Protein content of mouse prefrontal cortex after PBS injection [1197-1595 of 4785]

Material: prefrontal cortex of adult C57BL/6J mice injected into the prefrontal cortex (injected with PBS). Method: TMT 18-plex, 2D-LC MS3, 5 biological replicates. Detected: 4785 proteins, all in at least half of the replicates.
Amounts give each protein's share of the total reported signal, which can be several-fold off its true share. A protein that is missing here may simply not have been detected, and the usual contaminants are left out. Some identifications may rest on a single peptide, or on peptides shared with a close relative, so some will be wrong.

Gene	Protein	Share (%)
Cyria	CYFIP-related Rac1 interactor A	0.015
Nptx1	Neuronal pentraxin-1	0.015
Snx3	Sorting nexin-3	0.015
Tjp1	Tight junction protein 1	0.015
Pdap1	28 kDa heat- and acid-stable phosphoprotein	0.015
Rab5b	Ras-related protein Rab-5B	0.015
Gpc1	Glypican-1	0.015
Anxa2	Annexin A2	0.015
Vps26a	Vacuolar protein sorting-associated protein 26A	0.015
Aco1	Cytoplasmic aconitate hydratase	0.015
Anxa1	Annexin A1	0.015
Gdpd1	Lysophospholipase D GDPD1	0.015
Acadvl	Very long-chain specific acyl-CoA dehydrogenase, mitochondrial	0.015
Ube3a	Ubiquitin-protein ligase E3A	0.015
Osbpl1a	Oxysterol-binding protein-related protein 1	0.015
Ap1m1	AP-1 complex subunit mu-1	0.015
Elob	Elongin-B	0.015
Mpst	3-mercaptopyruvate sulfurtransferase	0.015
Prepl	Prolyl endopeptidase-like	0.015
Vat1	Synaptic vesicle membrane protein VAT-1 homolog	0.015
Gsr	Glutathione reductase, mitochondrial	0.015
Cops6	COP9 signalosome complex subunit 6	0.015
Lypla2	Acyl-protein thioesterase 2	0.015
Plcl2	Inactive phospholipase C-like protein 2	0.015
Dnpep	Aspartyl aminopeptidase	0.015
Rheb	GTP-binding protein Rheb	0.015
Cenpv	Centromere protein V	0.015
Rab12	Ras-related protein Rab-12	0.015
Sf3a1	Splicing factor 3A subunit 1	0.015
Arhgef7	Rho guanine nucleotide exchange factor 7	0.015
Grm5	Metabotropic glutamate receptor 5	0.015
Tsr2	Pre-rRNA-processing protein TSR2 homolog	0.015
Snrpd3	Small nuclear ribonucleoprotein Sm D3	0.015
Plxna1	Plexin-A1	0.015
Eif3c	Eukaryotic translation initiation factor 3 subunit C	0.015
Acadl	Long-chain specific acyl-CoA dehydrogenase, mitochondrial	0.015
Pak1	Serine/threonine-protein kinase PAK 1	0.015
Nrn1	Neuritin	0.015
Exoc3	Exocyst complex component 3	0.015
Ubap2l	Ubiquitin-associated protein 2-like	0.015
Timm44	Mitochondrial import inner membrane translocase subunit TIM44	0.014
Blmh	Bleomycin hydrolase	0.014
Lgals1	Galectin-1	0.014
Astn1	Astrotactin-1	0.014
Pcdh1	Protocadherin 1	0.014
Hnrnph2	Heterogeneous nuclear ribonucleoprotein H2	0.014
Sf3a3	Splicing factor 3A subunit 3	0.014
Bola2	BolA-like protein 2	0.014
Ltf	Lactotransferrin	0.014
Tfg	TFG protein	0.014
Uggt1	UDP-glucose:glycoprotein glucosyltransferase 1	0.014
Rab3gap1	Rab3 GTPase-activating protein catalytic subunit	0.014
Scp2	Sterol carrier protein 2	0.014
Acp1	Low molecular weight phosphotyrosine protein phosphatase	0.014
Ly6h	Lymphocyte antigen 6H	0.014
Map1lc3b	Microtubule-associated protein 1 light chain 3 beta	0.014
Cdk5	Cyclin-dependent kinase 5	0.014
Unc13a	Protein unc-13 homolog A	0.014
Src	Proto-oncogene tyrosine-protein kinase Src	0.014
Dnajc7	DnaJ homolog subfamily C member 7	0.014
Mtx1	Metaxin-1	0.014
Ilf3	Interleukin enhancer-binding factor 3	0.014
Fkbp3	Peptidyl-prolyl cis-trans isomerase FKBP3	0.014
Ndufs5	NADH dehydrogenase [ubiquinone] iron-sulfur protein 5	0.014
Slc30a3	Probable proton-coupled zinc antiporter SLC30A3	0.014
Ap3m2	AP-3 complex subunit mu-2	0.014
Wbp2	WW domain-binding protein 2	0.014
Dlgap1	Disks large-associated protein 1	0.014
Ptk2	Focal adhesion kinase 1	0.014
Pitpnm1	Membrane-associated phosphatidylinositol transfer protein 1	0.014
Psma2	Proteasome subunit alpha type-2	0.014
Prkca	Protein kinase C alpha type	0.014
Hibadh	3-hydroxyisobutyrate dehydrogenase, mitochondrial	0.014
Camk1d	Calcium/calmodulin-dependent protein kinase type 1D	0.014
Spag9	C-Jun-amino-terminal kinase-interacting protein 4	0.014
Sub1	Activated RNA polymerase II transcriptional coactivator p15	0.014
Ube2i	SUMO-conjugating enzyme UBC9	0.014
Acadm	Medium-chain specific acyl-CoA dehydrogenase, mitochondrial	0.014
Mcu	Calcium uniporter protein, mitochondrial	0.014
Etf1	Eukaryotic peptide chain release factor subunit 1	0.014
Tpr	Nucleoprotein TPR	0.014
Ablim2	Actin-binding LIM protein 2	0.014
Camk4	Calcium/calmodulin-dependent protein kinase type IV	0.014
Plxna4	Plexin-A4	0.014
Fxyd6	FXYD domain-containing ion transport regulator 6	0.014
Srrt	Serrate RNA effector molecule homolog	0.014
Ahsg	Alpha-2-HS-glycoprotein	0.014
Trim3	Tripartite motif-containing protein 3	0.014
Hras	GTPase HRas	0.014
Cfh	Complement factor H	0.014
Htt	Huntingtin	0.014
Clint1	Clathrin interactor 1	0.014
Gart	Trifunctional purine biosynthetic protein adenosine-3	0.014
Ddx6	Probable ATP-dependent RNA helicase DDX6	0.014
Raly	RNA-binding protein Raly	0.014
Pitrm1	Presequence protease, mitochondrial	0.014
Olfm1	Noelin	0.014
Sec23a	Protein transport protein Sec23A	0.014
Mars1	Methionine--tRNA ligase, cytoplasmic	0.014
Git1	ARF GTPase-activating protein GIT1	0.014
Coro1b	Coronin-1B	0.014
Acaa1a	3-ketoacyl-CoA thiolase A, peroxisomal	0.014
Mapk8ip3	C-Jun-amino-terminal kinase-interacting protein 3	0.014
Iars1	Isoleucine--tRNA ligase, cytoplasmic	0.014
Diras1	GTP-binding protein Di-Ras1	0.014
Chordc1	Cysteine and histidine-rich domain-containing protein 1	0.013
Actr1a	Alpha-centractin	0.013
Por	NADPH--cytochrome P450 reductase	0.013
Rpl35a	Large ribosomal subunit protein eL33	0.013
Gfm1	Elongation factor G, mitochondrial	0.013
Gsn	Gelsolin	0.013
Gak	Cyclin-G-associated kinase	0.013
Prkar1b	cAMP-dependent protein kinase type I-beta regulatory subunit	0.013
Hmga1	High mobility group protein HMG-I/HMG-Y	0.013
Hacd3	Very-long-chain (3R)-3-hydroxyacyl-CoA dehydratase 3	0.013
Cyb5a	Cytochrome b5	0.013
Tomm40	Mitochondrial import receptor subunit TOM40 homolog	0.013
Inpp4a	Inositol polyphosphate-4-phosphatase type I A	0.013
Rac1	Ras-related C3 botulinum toxin substrate 1	0.013
Dlgap3	Disks large-associated protein 3	0.013
Ptprs	Receptor-type tyrosine-protein phosphatase S	0.013
Eri3	ERI1 exoribonuclease 3	0.013
Eif4b	Eukaryotic translation initiation factor 4B	0.013
Armc10	Armadillo repeat-containing protein 10	0.013
Rnmt	mRNA cap guanine-N(7) methyltransferase	0.013
Rabep1	Rab GTPase-binding effector protein 1	0.013
Plppr4	Phospholipid phosphatase-related protein type 4	0.013
Pccb	Propionyl-CoA carboxylase beta chain, mitochondrial	0.013
Rims1	Regulating synaptic membrane exocytosis protein 1	0.013
Psd	PH and SEC7 domain-containing protein 1	0.013
Arhgap35	Rho GTPase-activating protein 35	0.013
Gcsh	Glycine cleavage system H protein, mitochondrial	0.013
Wdfy3	WD repeat and FYVE domain-containing protein 3	0.013
Slc32a1	Vesicular inhibitory amino acid transporter	0.013
Ndufa2	NADH dehydrogenase [ubiquinone] 1 alpha subcomplex subunit 2	0.013
Eef1d	Elongation factor 1-delta	0.013
Kcnma1	Calcium-activated potassium channel subunit alpha-1	0.013
Psme3	Proteasome activator complex subunit 3	0.013
Myl6	Myosin light polypeptide 6	0.013
Sacm1l	Phosphatidylinositol-3-phosphatase SAC1	0.013
Slk	STE20-like serine/threonine-protein kinase	0.013
Rala	Ras-related protein Ral-A	0.013
Psmd4	26S proteasome non-ATPase regulatory subunit 4	0.013
Acsf2	Medium-chain acyl-CoA ligase ACSF2, mitochondrial	0.013
Sipa1l1	Signal-induced proliferation-associated 1-like protein 1	0.013
Gsta4	Glutathione S-transferase A4	0.013
Me2	NAD-dependent malic enzyme, mitochondrial	0.013
Kctd12	BTB/POZ domain-containing protein KCTD12	0.013
Cab39	Calcium-binding protein 39	0.013
Acap2	Arf-GAP with coiled-coil, ANK repeat and PH domain-containing protein 2	0.013
Prex1	Phosphatidylinositol 3,4,5-trisphosphate-dependent Rac exchanger 1 protein	0.013
Exoc5	Exocyst complex component 5	0.013
Cacng3	Voltage-dependent calcium channel gamma-3 subunit	0.013
Cntn2	Contactin-2	0.012
Nudt21	Cleavage and polyadenylation specificity factor subunit 5	0.012
Pex5l	PEX5-related protein	0.012
Atxn2l	Ataxin-2-like protein	0.012
Fhl1	Four and a half LIM domains protein 1	0.012
Prnp	Major prion protein	0.012
Agap3	Arf-GAP with GTPase, ANK repeat and PH domain-containing protein 3	0.012
Serpina1b	Alpha-1-antitrypsin 1-2	0.012
Epm2aip1	EPM2A-interacting protein 1	0.012
Ppp6c	Serine/threonine-protein phosphatase 6 catalytic subunit	0.012
Phpt1	14 kDa phosphohistidine phosphatase	0.012
Gripap1	GRIP1-associated protein 1	0.012
Lrrc59	Leucine-rich repeat-containing protein 59	0.012
Clic4	Chloride intracellular channel protein 4	0.012
Rbm14	RNA-binding protein 14	0.012
Ddt	D-dopachrome decarboxylase	0.012
Eif4e	Eukaryotic translation initiation factor 4E	0.012
Lnpk	Endoplasmic reticulum junction formation protein lunapark	0.012
S100a9	Protein S100-A9	0.012
Srp72	Signal recognition particle subunit SRP72	0.012
Rogdi	Protein rogdi homolog	0.012
Eif3j1	Eukaryotic translation initiation factor 3 subunit J-A	0.012
Map7d2	MAP7 domain-containing protein 2	0.012
Tst	Thiosulfate sulfurtransferase	0.012
Cyfip1	Cytoplasmic FMR1-interacting protein 1	0.012
Ddost	Dolichyl-diphosphooligosaccharide--protein glycosyltransferase 48 kDa subunit	0.012
Pcyox1	Prenylcysteine oxidase 1	0.012
Puf60	Poly(U)-binding-splicing factor PUF60	0.012
Brsk1	Serine/threonine-protein kinase BRSK1	0.012
Apmap	Adipocyte plasma membrane-associated protein	0.012
Hnrnph3	Heterogeneous nuclear ribonucleoprotein H3	0.012
Eif2s2	Eukaryotic translation initiation factor 2 subunit 2	0.012
Copa	Coatomer subunit alpha	0.012
Fis1	Mitochondrial fission 1 protein	0.012
Naxd	ATP-dependent (S)-NAD(P)H-hydrate dehydratase	0.012
Cplx1	Complexin-1	0.012
Ppfia2	Liprin-alpha-2	0.012
Sf3b2	Splicing factor 3B subunit 2	0.012
Tfam	Transcription factor A, mitochondrial	0.012
Ppp1cb	Serine/threonine-protein phosphatase PP1-beta catalytic subunit	0.012
Hadh	Hydroxyacyl-coenzyme A dehydrogenase, mitochondrial	0.012
Apoa4	Apolipoprotein A-IV	0.012
Pip4k2c	Phosphatidylinositol 5-phosphate 4-kinase type-2 gamma	0.012
Cdc42bpb	Serine/threonine-protein kinase MRCK beta	0.012
Gcn1	Stalled ribosome sensor GCN1	0.012
Cntnap1	Contactin-associated protein 1	0.012
Api5	Apoptosis inhibitor 5	0.012
Agl	Glycogen debranching enzyme	0.011
Tars1	Threonine--tRNA ligase 1, cytoplasmic	0.011
Chmp4b	Charged multivesicular body protein 4b	0.011
Slc4a8	Electroneutral sodium bicarbonate exchanger 1	0.011
Cds2	Phosphatidate cytidylyltransferase 2	0.011
Mfn2	Mitofusin-2	0.011
Ppp2r5d	Serine/threonine-protein phosphatase 2A 56 kDa regulatory subunit	0.011
Srsf3	Serine/arginine-rich splicing factor 3	0.011
Ndrg1	Protein NDRG1	0.011
Exoc6b	Exocyst complex component 6B	0.011
Atp1b3	Sodium/potassium-transporting ATPase subunit beta-3	0.011
Acaca	Acetyl-CoA carboxylase 1	0.011
Kng1	Kininogen-1	0.011
Mtnd4	NADH-ubiquinone oxidoreductase chain 4	0.011
Sec24c	Sec24-related gene family, member C (S. cerevisiae)	0.011
Ints3	Integrator complex subunit 3	0.011
Gabrb2	Gamma-aminobutyric acid receptor subunit beta-2	0.011
Sh3kbp1	SH3 domain-containing kinase-binding protein 1	0.011
Cox7a2	Cytochrome c oxidase subunit 7A2, mitochondrial	0.011
Cit	Citron Rho-interacting kinase	0.011
Cacna2d3	Voltage-dependent calcium channel subunit alpha-2/delta-3	0.011
Ssbp1	Single-stranded DNA-binding protein, mitochondrial	0.011
Ak4	Adenylate kinase 4, mitochondrial	0.011
Cnot1	CCR4-NOT transcription complex subunit 1	0.011
Hebp1	Heme-binding protein 1	0.011
Nckipsd	NCK-interacting protein with SH3 domain	0.011
Ptprd	Receptor-type tyrosine-protein phosphatase delta	0.011
Vps13a	Intermembrane lipid transfer protein VPS13A	0.011
Slc27a4	Long-chain fatty acid transport protein 4	0.011
Akap9	A-kinase anchor protein 9	0.011
Exoc7	Exocyst complex component 7	0.011
Elmo2	Engulfment and cell motility protein 2	0.011
Dnah10	Dynein, axonemal, heavy chain 10	0.011
Arl8b	ADP-ribosylation factor-like protein 8B	0.011
Pcbp2	Poly(rC)-binding protein 2	0.011
Pepd	Xaa-Pro dipeptidase	0.011
Rpl13	Large ribosomal subunit protein eL13	0.011
Tceal5	Transcription elongation factor A protein-like 5	0.011
Sec13	Protein SEC13 homolog	0.011
Myh14	Myosin-14	0.011
Psmb6	Proteasome subunit beta type-6	0.011
Praf2	PRA1 family protein 2	0.011
Top2b	DNA topoisomerase 2-beta	0.011
Farp1	FERM, ARHGEF and pleckstrin domain-containing protein 1	0.011
Map2k2	Dual specificity mitogen-activated protein kinase kinase 2	0.011
Sh3bgrl3	SH3 domain-binding glutamic acid-rich-like protein 3	0.011
Lamc1	Laminin subunit gamma-1	0.011
Iscu	Iron-sulfur cluster assembly enzyme ISCU	0.011
Prkcsh	Glucosidase 2 subunit beta	0.011
Nt5c	5'(3')-deoxyribonucleotidase, cytosolic type	0.011
Gtf2i	General transcription factor II-I	0.011
Uba3	NEDD8-activating enzyme E1 catalytic subunit	0.011
Dnajb11	DnaJ homolog subfamily B member 11	0.011
Eif4h	Eukaryotic translation initiation factor 4H	0.011
Diaph1	Protein diaphanous homolog 1	0.011
Prune1	Exopolyphosphatase PRUNE1	0.011
Cdh2	Cadherin-2	0.011
Txnrd1	Thioredoxin reductase 1, cytoplasmic	0.011
Fubp1	Far upstream element-binding protein 1	0.011
Rpl32	Large ribosomal subunit protein eL32	0.011
Ipo9	Importin-9	0.011
Dnajc11	DnaJ homolog subfamily C member 11	0.011
Rpl26	Large ribosomal subunit protein uL24	0.011
Hibch	3-hydroxyisobutyryl-CoA hydrolase, mitochondrial	0.011
Gna11	Guanine nucleotide-binding protein subunit alpha-11	0.011
Dnaja4	DnaJ homolog subfamily A member 4	0.011
Vps51	Vacuolar protein sorting-associated protein 51 homolog	0.011
Dip2b	Disco-interacting protein 2 homolog B	0.011
Adgrl1	Adhesion G protein-coupled receptor L1	0.011
Spg7	Mitochondrial inner membrane m-AAA protease component paraplegin	0.011
Uba6	Ubiquitin-like modifier-activating enzyme 6	0.011
Rmdn3	Regulator of microtubule dynamics protein 3	0.011
Pmm1	Phosphomannomutase 1	0.01
Erc1	ELKS/Rab6-interacting/CAST family member 1	0.01
Acyp1	Acylphosphatase-1	0.01
Kcnip4	Kv channel-interacting protein 4	0.01
Psap	Prosaposin	0.01
Wnk2	Serine/threonine-protein kinase WNK2	0.01
Ccar2	Cell cycle and apoptosis regulator protein 2	0.01
Ablim1	Actin-binding LIM protein 1	0.01
Rhot1	Mitochondrial Rho GTPase 1	0.01
Ociad1	OCIA domain-containing protein 1	0.01
Zc2hc1a	Zinc finger C2HC domain-containing protein 1A	0.01
Uchl3	Ubiquitin carboxyl-terminal hydrolase isozyme L3	0.01
Arcn1	Coatomer subunit delta	0.01
Abhd16a	Phosphatidylserine lipase ABHD16A	0.01
Ces1c	Carboxylesterase 1C	0.01
Tars3	Threonine--tRNA ligase 2, cytoplasmic	0.01
Eif3i	Eukaryotic translation initiation factor 3 subunit I	0.01
Bles03	UPF0696 protein C11orf68 homolog	0.01
Cp	Ceruloplasmin	0.01
Eif3e	Eukaryotic translation initiation factor 3 subunit E	0.01
Itgb1	Integrin beta-1	0.01
Ppp1ca	Serine/threonine-protein phosphatase PP1-alpha catalytic subunit	0.01
H2az1	Histone H2A.Z	0.01
Slc25a46	Mitochondrial outer membrane protein SLC25A46	0.01
Map7d1	MAP7 domain-containing protein 1	0.01
Rnf14	E3 ubiquitin-protein ligase RNF14	0.01
Naa15	N-alpha-acetyltransferase 15, NatA auxiliary subunit	0.01
Prkaca	cAMP-dependent protein kinase catalytic subunit alpha	0.01
Faah	Fatty-acid amide hydrolase 1	0.01
Hagh	Hydroxyacylglutathione hydrolase, mitochondrial	0.01
Ocrl	Inositol polyphosphate 5-phosphatase OCRL	0.01
Isca1	Iron-sulfur cluster assembly 1 homolog, mitochondrial	0.01
Nfs1	Cysteine desulfurase	0.01
Rpl14	Large ribosomal subunit protein eL14	0.01
Wdr48	WD repeat-containing protein 48	0.01
Rangap1	Ran GTPase-activating protein 1	0.01
Sap18	Histone deacetylase complex subunit SAP18	0.01
Tsg101	Tumor susceptibility gene 101 protein	0.01
Eif5	Eukaryotic translation initiation factor 5	0.01
Cisd2	CDGSH iron-sulfur domain-containing protein 2	0.01
Tubb6	Tubulin beta-6 chain	0.01
Stx7	Syntaxin-7	0.01
Ruvbl1	RuvB-like 1	0.01
Ptprf	Receptor-type tyrosine-protein phosphatase F	0.01
Wdr47	WD repeat-containing protein 47	0.0099
Ppp1r12a	Protein phosphatase 1 regulatory subunit 12A	0.0099
Ptges2	Prostaglandin E synthase 2	0.0099
Fbxo41	F-box only protein 41	0.0099
Sec22b	Vesicle-trafficking protein SEC22b	0.0099
Fam234b	Protein FAM234B	0.0099
Reep5	Receptor expression-enhancing protein 5	0.0099
Cpt1a	Carnitine O-palmitoyltransferase 1, liver isoform	0.0099
Atxn2	Ataxin-2	0.0099
Rars1	Arginine--tRNA ligase, cytoplasmic	0.0099
C4b	Complement C4-B	0.0099
Rpl8	Large ribosomal subunit protein uL2	0.0099
Abcd3	ATP-binding cassette sub-family D member 3	0.0099
Fam98b	Protein FAM98B	0.0099
Pakap	PALM2-AKAP2 fusion protein	0.0098
Rapgef4	Rap guanine nucleotide exchange factor 4	0.0098
Stum	Protein stum homolog	0.0098
Sf3b1	Splicing factor 3B subunit 1	0.0098
Htatsf1	17S U2 SnRNP complex component HTATSF1	0.0097
Rap1a	Ras-related protein Rap-1A	0.0097
Rpl30	Large ribosomal subunit protein eL30	0.0097
F2	Prothrombin	0.0097
Srsf5	Serine/arginine-rich splicing factor 5	0.0097
Rpl22	Large ribosomal subunit protein eL22	0.0097
Vcan	Versican core protein	0.0097
Cat	Catalase	0.0097
Vbp1	Prefoldin subunit 3	0.0097
Gdap1	Ganglioside-induced differentiation-associated protein 1	0.0097
Srrm2	Serine/arginine repetitive matrix protein 2	0.0096
Dhrs7b	Dehydrogenase/reductase SDR family member 7B	0.0096
Gga1	ADP-ribosylation factor-binding protein GGA1	0.0096
Eif4a3	Eukaryotic initiation factor 4A-III	0.0096
Itgb2	Integrin beta-2	0.0096
Ergic1	Endoplasmic reticulum-Golgi intermediate compartment protein 1	0.0096
Itm2b	Integral membrane protein 2B	0.0096
Fn3k	Fructosamine-3-kinase	0.0096
Dip2c	Disco-interacting protein 2 homolog C	0.0096
Eci2	Enoyl-CoA delta isomerase 2	0.0096
Csnk2a2	Casein kinase II subunit alpha'	0.0096
Septin8	Septin-8	0.0096
Cops8	COP9 signalosome complex subunit 8	0.0095
Rdh14	Retinol dehydrogenase 14	0.0095
Brsk2	Serine/threonine-protein kinase BRSK2	0.0095
Itgav	Integrin alpha-V	0.0095
Agpat1	1-acyl-sn-glycerol-3-phosphate acyltransferase alpha	0.0095
Ndufb6	NADH dehydrogenase [ubiquinone] 1 beta subcomplex subunit 6	0.0095
Ptpa	Serine/threonine-protein phosphatase 2A activator	0.0095
Ppp2r5c	Serine/threonine-protein phosphatase 2A 56 kDa regulatory subunit gamma isoform	0.0095
Psmd8	26S proteasome non-ATPase regulatory subunit 8	0.0095
Tmx3	Protein disulfide-isomerase TMX3	0.0094
Gps1	COP9 signalosome complex subunit 1	0.0094
Smap2	Stromal membrane-associated protein 2	0.0094
Magi1	Membrane-associated guanylate kinase, WW and PDZ domain-containing protein 1	0.0094
Kctd16	BTB/POZ domain-containing protein KCTD16	0.0094
Sparcl1	SPARC-like protein 1	0.0094
Epha4	Ephrin type-A receptor 4	0.0094
Cd82	CD82 antigen	0.0093
Lrrc47	Leucine-rich repeat-containing protein 47	0.0093
Chchd6	MICOS complex subunit Mic25	0.0093
Cntn4	Contactin-4	0.0093
Qars1	Glutamine--tRNA ligase	0.0093
Klc2	Kinesin light chain 2	0.0092
Tollip	Toll-interacting protein	0.0092
Wdr44	WD repeat-containing protein 44	0.0092
Exoc8	Exocyst complex component 8	0.0092
Camkk2	Calcium/calmodulin-dependent protein kinase kinase 2	0.0092
Iqgap1	Ras GTPase-activating-like protein IQGAP1	0.0092
Ttr	Transthyretin	0.0092
Rab21	Ras-related protein Rab-21	0.0092
Kcna2	Potassium voltage-gated channel subfamily A member 2	0.0092
Lrpap1	Alpha-2-macroglobulin receptor-associated protein	0.0091
Serpina1e	Alpha-1-antitrypsin 1-5	0.0091
Mboat7	Membrane-bound acylglycerophosphatidylinositol O-acyltransferase MBOAT7	0.0091
Flnb	Filamin-B	0.0091
Synj2bp	Synaptojanin-2-binding protein	0.0091
Gpx1	Glutathione peroxidase 1	0.0091
Ralgapb	Ral GTPase-activating protein subunit beta	0.0091
Ranbp2	E3 SUMO-protein ligase RanBP2	0.0091
Ist1	IST1 homolog	0.0091
Grin2a	Glutamate receptor ionotropic, NMDA 2A	0.0091
Kbtbd11	Kelch repeat and BTB domain-containing protein 11	0.0091
Mat2a	S-adenosylmethionine synthase isoform type-2	0.0091
Strip1	Striatin-interacting protein 1	0.0091